**Root proteome of control seedlings of the osmotic-tolerant popcorn maize line 1824-2 (1 to 338 of 1014)**

Roots were taken from 7-day-old seedlings of the popcorn maize inbred line 1824-2, which tolerates PEG-induced osmotic stress. These seedlings were grown without PEG and serve as the unstressed reference. Proteins were measured by label-free mass spectrometry.

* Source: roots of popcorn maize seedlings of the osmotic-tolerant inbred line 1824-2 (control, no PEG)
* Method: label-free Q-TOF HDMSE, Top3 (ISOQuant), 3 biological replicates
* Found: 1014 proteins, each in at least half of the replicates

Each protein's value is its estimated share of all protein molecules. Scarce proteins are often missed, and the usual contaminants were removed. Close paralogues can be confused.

Rank	Gene name	Description	Abundance (%)
1	LOC100282150	Adenosylhomocysteinase	1.4
2	Q08062	Malate dehydrogenase, cytoplasmic	1.3
3	ZEAMMB73_Zm00001d017271	Adenosine kinase	1.2
4	FRK2	Fructokinase-2	1.2
5	COMT	Caffeic acid 3-O-methyltransferase	1.1
6	LOC100272932	Germin-like protein	1.1
7	BX9	DIMBOA UDP-glucosyltransferase BX9	0.98
8	LOX	Lipoxygenase	0.94
9	GDH1	Glutamate dehydrogenase	0.87
10	LOC100284287	O-methyltransferase ZRP4	0.76
11	LOC542333	Glyceraldehyde-3-phosphate dehydrogenase	0.74
12	LOC100274579	Phosphoglycerate kinase	0.74
13	ATPB	ATP synthase subunit beta, mitochondrial	0.74
14	ENO1	Enolase 1	0.72
15	ATPA	ATP synthase subunit alpha, mitochondrial	0.7
16	PHYT	Phytase	0.69
17	LOC541942	5-methyltetrahydropteroyltriglutamate--homocysteine S-methyltransferase	0.68
18	EF1-A	Elongation factor 1-alpha	0.65
19	LOC100191561	Actin-7	0.63
20	lox2	Lipoxygenase	0.6
21	P12863	Triosephosphate isomerase, cytosolic	0.58
22	LOC103647533	Heat shock protein 90-2	0.57
23	LOC100382880	Cell division cycle protein 48	0.56
24	LOC100286306	Vacuolar proton pump subunit B	0.54
25	PRO4	Profilin-4	0.52
26	LOC103639924	Uncharacterized protein	0.52
27	LOC100191846	UTP--glucose-1-phosphate uridylyltransferase	0.52
28	ANT2	ADP,ATP carrier protein 2, mitochondrial	0.5
29	LOC100382120	monodehydroascorbate reductase (NADH)	0.49
30	SBP1	Herbicide safener binding protein	0.49
31	FRK1	Fructokinase-1	0.48
32	LOC732812	ADP-ribosylation factor	0.48
33	P49087	V-type proton ATPase catalytic subunit A	0.45
34	ZEAMMB73_Zm00001d036480	RNA helicase	0.45
35	A0A804QMV1	ATP synthase subunit beta	0.45
36	ZEAMMB73_Zm00001d028282	Cytochrome P450 CYP74A19	0.45
37	LOC100283284	Cysteine protease 1	0.43
38	LOC542328	H(+)-exporting diphosphatase	0.42
39	LOC103650526	Heat shock 70 kDa protein 3	0.42
40	LOC541714	5-methyltetrahydropteroyltriglutamate--homocysteine S-methyltransferase	0.42
41	ZEAMMB73_Zm00001d018370	Leucine aminopeptidase 2 chloroplastic	0.41
42	ZEAMMB73_Zm00001d009638	Ketol-acid reductoisomerase	0.4
43	LOC103644298	Elongation factor 2	0.39
44	LOC100279549	UDP-glucose 6-dehydrogenase	0.38
45	ZEAMMB73_Zm00001d002899	Peroxidase	0.38
46	LOC542414	4-hydroxy-7-methoxy-3-oxo-3,4-dihydro-2H-1,4-benzoxazin-2-yl glucosidebeta-D-glucosidase	0.37
47	LOC542261	Fructose-bisphosphate aldolase	0.37
48	ZEAMMB73_Zm00001d035201	60S acidic ribosomal protein P0	0.36
49	LOC103643028	glycine--tRNA ligase	0.36
50	UBF9	Ubiquitin-ribosomal protein eS31 fusion protein	0.35
51	LOC100283536	HXXXD-type acyl-transferase family protein	0.35
52	LOC100216946	Guanine nucleotide-binding protein beta subunit-like protein	0.35
53	GST4	Glutathione S-transferase 4	0.35
54	ZEAMMB73_Zm00001d047893	phosphoenolpyruvate carboxykinase (ATP)	0.34
55	LOC541919	pyruvate decarboxylase	0.34
56	LOC100272648	Elongation factor 2	0.34
57	LOC100191390	beta-glucosidase	0.34
58	PAL1	Phenylalanine/tyrosine ammonia-lyase	0.33
59	H4C7	Histone H4	0.33
60	LOC100381303	Tubulin alpha chain	0.32
61	LOC100285053	Phenazine biosynthesis PhzC/PhzF protein	0.32
62	LOC100274379	Hydroxyproline-rich glycoprotein family protein	0.31
63	LOC100273659	Glutathione reductase	0.31
64	LOC100284092	Actin-7	0.3
65	PIP2-4	Aquaporin PIP2-4	0.3
66	ZEAMMB73_Zm00001d040084	Fructose-bisphosphate aldolase	0.3
67	ZEAMMB73_Zm00001d026649	4-coumarate--CoA ligase	0.3
68	ZEAMMB73_Zm00001d049234	Serine hydroxymethyltransferase	0.29
69	LOC541705	Pyruvate dehydrogenase E1 component subunit beta	0.29
70	LOC542052	Plasma membrane ATPase	0.29
71	LOC541617	Mitochondrial phosphate carrier protein 3_ mitochondrial	0.28
72	B4FRC6	Peptidase A1 domain-containing protein	0.28
73	ZEAMMB73_Zm00001d030373	phosphopyruvate hydratase	0.28
74	LOC100282430	Ribosomal protein L19	0.28
75	LOC100285257	60S ribosomal protein L27a-2	0.27
76	LOC103635086	ATP citrate synthase	0.27
77	LOC541700	6-phosphogluconate dehydrogenase_ decarboxylating	0.27
78	LOC100282063	Dirigent protein	0.27
79	ZEAMMB73_Zm00001d022277	TolB protein-related	0.26
80	LOC541699	6-phosphogluconate dehydrogenase_ decarboxylating	0.26
81	cl2-1	Legumin-like protein	0.26
82	A0A804QKB1	Triosephosphate isomerase_ cytosolic	0.26
83	LOC100501585	monodehydroascorbate reductase (NADH)	0.25
84	LOC100857032	CSD domain-containing protein	0.25
85	LOC100382449	Aldehyde dehydrogenase	0.25
86	Bx8	DIMBOA UDP-glucosyltransferase BX8	0.25
87	LOC100280981	Pathogenesis-related protein 10	0.24
88	A0A804PV51	chitinase	0.24
89	LOC542417	Tubulin beta chain	0.24
90	ESMT1	Methyltransferase	0.24
91	ZEAMMB73_Zm00001d042282	Aldolase-type TIM barrel family protein	0.24
92	LOC100286036	Malic enzyme	0.24
93	LOC103635498	Elongation factor 1-alpha	0.24
94	SH-1	Sucrose synthase 1	0.24
95	P93804	Phosphoglucomutase, cytoplasmic 1	0.24
96	ZEAMMB73_Zm00001d008377	Putative alcohol dehydrogenase superfamily protein	0.24
97	Q9SE94	Methylenetetrahydrofolate reductase (NADH) 1	0.23
98	GRF1	14-3-3-like protein GF14-6	0.23
99	LOC542641	40S ribosomal protein S24	0.23
100	LOC542525	chitinase	0.23
101	LOC100284080	Transaldolase	0.23
102	LOC100284349	Ribosomal protein L15	0.23
103	Q7SIC9	Transketolase, chloroplastic	0.23
104	CPN60I	Chaperonin CPN60-1, mitochondrial	0.23
105	LOC100194034	Peroxidase	0.23
106	HSP90-2	HSP protein	0.23
107	BX7	TRIBOA-glucoside O-methyltransferase BX7	0.23
108	ADF3	Actin-depolymerizing factor 3	0.23
109	LOC100281700	Aldehyde dehydrogenase	0.22
110	LOC100191614	Pyruvate kinase	0.22
111	LOC100273311	Aspartate aminotransferase	0.22
112	LOC732806	Restorer of fertility2	0.22
113	LOC542578	phosphoglycerate mutase (2_3-diphosphoglycerate-independent)	0.22
114	LOC103627222	Peptidyl-prolyl cis-trans isomerase	0.22
115	LOC100273396	Actin-7	0.22
116	LOC100284721	3-N-debenzoyl-2-deoxytaxol N-benzoyltransferase	0.22
117	LOC100384654	RNA helicase	0.21
118	LOC100281040	Aconitate hydratase	0.21
119	LOC100216599	Aconitate hydratase	0.21
120	ZEAMMB73_Zm00001d003016	Phenylalanine ammonia-lyase	0.21
121	LOC100283716	T-complex protein 1 subunit alpha	0.21
122	LOC100193158	Ras-related protein RABA1f	0.21
123	CAD	Probable cinnamyl alcohol dehydrogenase	0.21
124	TUBB7	Tubulin beta-7 chain	0.21
125	A0A804MZR1	phosphoglycerate mutase (2_3-diphosphoglycerate-independent)	0.21
126	ZEAMMB73_Zm00001d021770	Peroxisomal isocitrate dehydrogenase	0.21
127	LOC100383885	Putative alcohol dehydrogenase superfamily protein	0.2
128	LOC100192516	60S ribosomal protein L3-1	0.2
129	ZEAMMB73_Zm00001d023218	Clathrin heavy chain	0.2
130	LOC542718	Glyceraldehyde-3-phosphate dehydrogenase	0.2
131	TUBB8	Tubulin beta-8 chain	0.2
132	LOC541654	Oryzain alpha chain	0.2
133	PIP2-2	Aquaporin PIP2-2	0.2
134	LOC542247	Sucrose synthase	0.19
135	PIP1-5	Aquaporin PIP1-5	0.19
136	LOC100280823	Triose phosphate isomerase5	0.19
137	lox3	Lipoxygenase	0.19
138	LOC542363	Alcohol dehydrogenase 1	0.18
139	LOC100274554	Alpha-galactosidase	0.18
140	LOC103626681	V-type proton ATPase catalytic subunit A	0.18
141	LOC542341	40S ribosomal protein S8	0.18
142	ZEAMMB73_Zm00001d023379	Pyruvate kinase	0.18
143	ZEAMMB73_Zm00001d023215	Agmatine coumaroyltransferase	0.18
144	UPTG	Probable UDP-arabinopyranose mutase 1	0.18
145	LOC100191900	Glyceraldehyde-3-phosphate dehydrogenase	0.17
146	LOC100273935	Germin-like protein	0.17
147	LOC100192117	Pathogenesis-related protein 10	0.17
148	LOC100283469	3-hydroxyisobutyryl-CoA hydrolase	0.17
149	LOC100284817	Phosphoserine aminotransferase	0.17
150	LOC100272913	Fructose-bisphosphate aldolase	0.17
151	ZEAMMB73_Zm00001d011487	Isocitrate dehydrogenase	0.17
152	ZEAMMB73_Zm00001d012675	glutathione transferase	0.17
153	LOC100383654	Soluble epoxide hydrolase	0.17
154	LOC100277743	Fungal lipase-like domain-containing protein	0.16
155	ZEAMMB73_Zm00001d011649	Glycosyltransferase	0.16
156	ZEAMMB73_Zm00001d009594	Aspartic proteinase A1	0.16
157	LOC100384330	26S proteasome non-ATPase regulatory subunit 2 homolog	0.16
158	A0A804M720	Mevalonate kinase	0.16
159	LOC100273454	cinnamyl-alcohol dehydrogenase	0.16
160	LOC100193878	60S ribosomal protein L11-1	0.16
161	ZEAMMB73_Zm00001d012607	NAD(P)H dehydrogenase (quinone)	0.16
162	ZEAMMB73_Zm00001d014887	Nana plant2	0.16
163	LOC100286141	Retrotransposon protein SINE subclass	0.15
164	COX2	Cytochrome c oxidase subunit 2	0.15
165	LOC100194265	40S ribosomal protein S16	0.15
166	P93805	Phosphoglucomutase, cytoplasmic 2	0.15
167	LOC100192768	Soluble epoxide hydrolase	0.15
168	LOC732808	Luminal-binding protein 5	0.15
169	LOC100274288	Beta-glucosidase 44	0.15
170	LOC100272371	Isocitrate dehydrogenase	0.15
171	LOC100282489	Alternative NAD(P)H-ubiquinone oxidoreductase C1_ chloroplastic/mitochondrial	0.15
172	LOC100273601	60S acidic ribosomal protein P0	0.15
173	A0A804M883	Pyruvate kinase	0.15
174	LOC100191549	Glutamate decarboxylase	0.15
175	LOC542115	Lactoylglutathione lyase	0.15
176	LOC100283310	60S ribosomal protein L11	0.15
177	GLN4	Glutamine synthetase root isozyme 3	0.15
178	ZEAMMB73_Zm00001d018633	pyridoxal 5'-phosphate synthase (glutamine hydrolyzing)	0.14
179	LOC100286091	Caffeoyl-CoA O-methyltransferase 1	0.14
180	LOC100193519	Enoyl-[acyl-carrier-protein] reductase	0.14
181	LOC100274311	methylmalonate-semialdehyde dehydrogenase (CoA acylating)	0.14
182	SODCC.3	Superoxide dismutase [Cu-Zn] 4A	0.14
183	LOC100272756	Trans-cinnamate 4-monooxygenase	0.14
184	ZEAMMB73_Zm00001d024014	Zinc finger (C3HC4-type RING finger) family protein	0.14
185	LOC103643291	14-3-3-like protein	0.14
186	LOC100273579	Phenylalanine ammonia-lyase	0.14
187	PPDK1	Pyruvate, phosphate dikinase 1, chloroplastic	0.14
188	LOC103630368	Guanosine nucleotide diphosphate dissociation inhibitor	0.14
189	PHI1	Glucose-6-phosphate isomerase, cytosolic	0.14
190	LOC103640907	Alanine--tRNA ligase	0.13
191	A0A804QJX5	3-hydroxyacyl-CoA dehydrogenase	0.13
192	LOC100284967	VWFA domain-containing protein	0.13
193	LOC100191222	Triosephosphate isomerase	0.13
194	LOC100281532	Phenylalanine ammonia-lyase	0.13
195	LOC100285211	UDP-arabinopyranose mutase	0.13
196	LOC542438	Cysteine synthase	0.13
197	CCP2	Cysteine proteinase 2	0.13
198	LOC100274318	Mitochondrial dicarboxylate/tricarboxylate transporter DTC	0.13
199	LOC100283693	Legumin-like protein	0.13
200	ZEAMMB73_Zm00001d010796	Phosphotransferase	0.13
201	ZEAMMB73_Zm00001d022421	Hydroxyproline-rich glycoprotein family protein	0.13
202	LOC100282837	ATP synthase subunit O_ mitochondrial	0.13
203	LOC100279567	NAD(P)H dehydrogenase (quinone)	0.13
204	LOC103645840	D-3-phosphoglycerate dehydrogenase	0.13
205	CPN60II	Chaperonin CPN60-2, mitochondrial	0.13
206	LOC100272911	Heat shock 70 kDa protein 5	0.13
207	LOC100304277	Aconitate hydratase	0.13
208	Zm00014a_044478	ATP citrate synthase	0.13
209	LOC606443	Aldehyde dehydrogenase domain-containing protein	0.12
210	ndpk1	Nucleoside diphosphate kinase 1	0.12
211	LOC100284247	Putative mitochondrial-processing peptidase subunit alpha-2 chloroplastic/mitochondrial	0.12
212	LOC100193140	Proteasome subunit alpha type	0.12
213	LOC103650140	Dihydrolipoyl dehydrogenase	0.12
214	LOC100217157	protein-synthesizing GTPase	0.12
215	LOC100216609	Succinate--CoA ligase	0.12
216	LOC100284286	Succinate--CoA ligase	0.12
217	LOC100502020	Fructose-bisphosphate aldolase	0.12
218	LOC100282324	S-adenosylmethionine synthase	0.12
219	aoc	allene-oxide cyclase	0.12
220	ZEAMMB73_Zm00001d054089	Putative TCP-1/cpn60 chaperonin family protein isoform 1	0.12
221	LOC103650330	Beta-glucosidase 17	0.12
222	LOC100283395	26S proteasome non-ATPase regulatory subunit 13	0.12
223	LOC100283826	Cysteine protease 1	0.12
224	A0A804N5U7	Phytase	0.12
225	LOC103654203	Putative subtilase family protein	0.12
226	LOC100383121	Ras-related protein Rab7	0.12
227	LOC100191806	Proteasome subunit beta	0.12
228	LOC541944	formate--tetrahydrofolate ligase	0.12
229	LOC100216714	glucan endo-1_3-beta-D-glucosidase	0.12
230	LOC100284808	40S ribosomal protein S26	0.11
231	LOC103632974	Proteasome subunit beta	0.11
232	Ann6	Annexin	0.11
233	LOC100286153	5-methyltetrahydropteroyltriglutamate--homocysteine S-methyltransferase	0.11
234	LOC542483	Pyruvate dehydrogenase E1 component subunit beta	0.11
235	LOC100192485	Fumarylacetoacetase	0.11
236	THI1-2	Thiamine thiazole synthase 2, chloroplastic	0.11
237	LOC100283920	3-hydroxyisobutyryl-CoA hydrolase	0.11
238	LOC100279472	E1 ubiquitin-activating enzyme	0.11
239	CYP71Z18	Zealexin A1 synthase	0.11
240	LOC100282843	GTP-binding nuclear protein	0.11
241	LOC542298	60S ribosomal protein L10-3	0.11
242	ZEAMMB73_Zm00001d048091	ATP synthase subunit gamma	0.11
243	LOC100273684	Importin subunit alpha	0.11
244	A0A804MZV7	Histone H2B	0.11
245	LOC100280688	D-3-phosphoglycerate dehydrogenase	0.11
246	LOC100191848	Ras-related protein RABD2c	0.11
247	LOC100283901	Ras-related protein RABH1b	0.11
248	LOC100193695	Ketol-acid reductoisomerase	0.11
249	PCNA	Proliferating cell nuclear antigen	0.11
250	LOC100285201	Aminotransferase class I/classII domain-containing protein	0.11
251	LOC542537	Eukaryotic translation initiation factor 5A	0.11
252	PDC1	Pyruvate decarboxylase 1	0.11
253	LOC100191838	S-adenosylmethionine synthase	0.1
254	atp4	ATP synthase protein MI25	0.1
255	LOC103652726	Benzoxazinone synthesis5	0.1
256	LOC100279996	Beta-D-xylosidase 4	0.1
257	LOC100282847	UDP-glucose 6-dehydrogenase	0.1
258	LOC100283382	Peroxidase	0.1
259	B4FT85	Isochorismate synthase 1	0.1
260	LOC100191408	Heat shock 70 kDa protein_ mitochondrial	0.1
261	LOC100281592	Glucose-6-phosphate isomerase	0.1
262	LOC100282772	30S ribosomal protein S3_ chloroplastic	0.1
263	LOC103634830	Glutathione hydrolase	0.1
264	ZEAMMB73_Zm00001d052651	Xyloglucan endotransglucosylase/hydrolase	0.099
265	ZEAMMB73_Zm00001d030199	Peroxidase	0.099
266	LOC542479	phosphoenolpyruvate carboxylase	0.098
267	LOC100191460	phosphoenolpyruvate carboxylase	0.098
268	LOC100282651	Wound/stress protein	0.097
269	LOC100283637	26S proteasome regulatory subunit RPN10	0.097
270	LOC100191507	WPP domain-containing protein	0.097
271	A0A804Q433	Mitochondrial-processing peptidase subunit alpha	0.097
272	LOC100196928	Heat shock protein 90 kDa	0.097
273	LOC542702	phospholipase D	0.097
274	LOC100502295	phosphoribosylformylglycinamidine cyclo-ligase	0.097
275	ZEAMMB73_Zm00001d031621	5'-methylthioadenosine/S-adenosylhomocysteine nucleosidase 2	0.097
276	LOC542369	Catalase	0.096
277	LOC103626513	Translationally-controlled tumor protein	0.096
278	LOC100217166	MPN domain-containing protein	0.096
279	LOC103653216	NTF2 domain-containing protein	0.095
280	CYP71C4	indole-2-monooxygenase	0.095
281	ZEAMMB73_Zm00001d029457	protein-disulfide reductase	0.095
282	LOC100272829	Cysteine synthase	0.094
283	A0A9N4AB40	Uncharacterized protein	0.094
284	LOC100283929	Jasmonate-induced protein	0.094
285	A0A804PM63	Uncharacterized protein	0.094
286	LOC100283288	3-dehydroquinate synthase	0.093
287	GAPC1	Glyceraldehyde-3-phosphate dehydrogenase 1, cytosolic	0.093
288	LOC100284862	Putative elongation factor 1-gamma 2	0.093
289	LOC542166	4-coumarate--CoA ligase	0.092
290	LOC100283444	aspartate--tRNA ligase	0.092
291	LOC100281701	RuBisCO large subunit-binding protein subunit alpha	0.091
292	ZEAMMB73_Zm00001d053308	Uncharacterized protein	0.091
293	A0A804QZ77	3-oxoacyl-[acyl-carrier-protein] synthase	0.091
294	LOC100193477	T-complex protein 1 subunit zeta	0.091
295	LOC100285108	Histidine kinase/HSP90-like ATPase domain-containing protein	0.09
296	ZEAMMB73_Zm00001d016373	Aminopeptidase	0.09
297	LOC542617	40S ribosomal protein S27	0.09
298	LOC103643317	Aminopeptidase	0.09
299	LOC100384840	Coatomer subunit beta	0.09
300	LOC100217188	Heat shock 70 kDa protein 14	0.09
301	MMT1	Methionine S-methyltransferase	0.09
302	LOC100217217	thioredoxin-dependent peroxiredoxin	0.089
303	ZEAMMB73_Zm00001d030694	Thaumatin-like protein	0.089
304	ZEAMMB73_Zm00001d030895	adenine phosphoribosyltransferase	0.088
305	LOC542520	Glutamine synthetase	0.088
306	LOC100191888	2-hydroxyacyl-CoA lyase	0.088
307	ZEAMMB73_Zm00001d035937	Chaperonin 60 subunit beta 2 chloroplastic	0.088
308	ZEAMMB73_Zm00001d054044	Catalase	0.087
309	LOC100274472	Glutamate-oxaloacetate transaminase5	0.087
310	LOC100284018	Chalcone-flavonone isomerase family protein	0.086
311	LOC100282612	PCI domain-containing protein	0.086
312	LOC100283846	CBS domain protein	0.086
313	ZEAMMB73_Zm00001d036959	Elongation factor gamma1	0.086
314	LOC100194044	Small ribosomal subunit protein uS10 domain-containing protein	0.085
315	LOC100272900	Malate dehydrogenase	0.085
316	LOC100192625	60S ribosomal protein L14-1	0.085
317	LOC100279917	3-oxoacyl-[acyl-carrier-protein] synthase	0.084
318	LOC100382372	Isovaleryl-CoA dehydrogenase mitochondrial	0.084
319	LOC100283445	LL-diaminopimelate aminotransferase	0.084
320	LOC100282948	ATP citrate synthase	0.084
321	ZEAMMB73_Zm00001d024281	Polyamine oxidase1	0.084
322	LOC100285997	shikimate dehydrogenase (NADP(+))	0.083
323	A0A804R818	Calcium-dependent phosphotriesterase superfamily protein	0.083
324	LOC732740	Serine/threonine-protein phosphatase 2A 65 kDa regulatory subunit A beta isoform	0.083
325	LOC100384351	Coatomer subunit alpha	0.083
326	LOC100501536	Heat shock 70 kDa protein	0.083
327	LOC100277287	2_3-dimethylmalate lyase	0.083
328	LOC100272368	Heat shock protein 90-2	0.082
329	ZEAMMB73_Zm00001d029582	3-oxo-Delta(45)-steroid 5-beta-reductase	0.082
330	LOC541795	Voltage-dependent anion channel protein1b	0.082
331	LOC100273676	dihydroxy-acid dehydratase	0.082
332	LOC100192102	GDP-mannose 35-epimerase	0.082
333	LOC100273428	Malate dehydrogenase	0.081
334	LOC100275494	Rhodanese domain-containing protein	0.081
335	TUBA6	Tubulin alpha-6 chain	0.081
336	LOC100282105	Proteasome subunit beta	0.08
337	LOC100192501	acetyl-CoA C-acyltransferase	0.079
338	LOC103647744	V-type proton ATPase subunit H	0.079

Enzymes of the methyl cycle rank high: adenosylhomocysteinase, adenosine kinase and methionine synthase. So does caffeic acid O-methyltransferase, consistent with active lignin and methylation metabolism in growing roots. Glycolytic enzymes, mitochondrial ATP synthase and the vacuolar proton pumps are also prominent, while photosynthetic proteins are not among the top.